**FTH1 (Ferritin heavy chain), Equus caballus**

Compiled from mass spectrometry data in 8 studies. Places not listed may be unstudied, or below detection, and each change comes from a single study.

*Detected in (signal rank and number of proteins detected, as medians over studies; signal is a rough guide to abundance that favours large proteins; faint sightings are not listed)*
articular cartilage; rank 180 of 3000 (1 study)
myofibroblasts; rank 220 of 3200 (1 study)
uterine fluid; rank 97 of 360 (1 study)
superficial digital flexor tendon; rank 580 of 4600 (1 study)
left atrium; rank 560 of 3800 (2 studies, 120 to 990)
deep digital flexor tendon; rank 570 of 3900 (1 study)
left ventricle; rank 600 of 3600 (2 studies, 130 to 1100)
right atrium; rank 730 of 3900 (2 studies, 190 to 1300)
common digital extensor tendon; rank 790 of 3800 (1 study)
conceptus; rank 380 of 730 (1 study)
right ventricle; rank 970 of 4600 (1 study)
dental pulp; rank 450 of 880 (1 study)

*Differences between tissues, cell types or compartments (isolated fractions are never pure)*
deep digital flexor tendon vs common digital extensor tendon [Equus caballus]: 1.6-fold higher (n=19)
superficial digital flexor tendon vs common digital extensor tendon [Equus caballus]: 1.6-fold higher (n=19)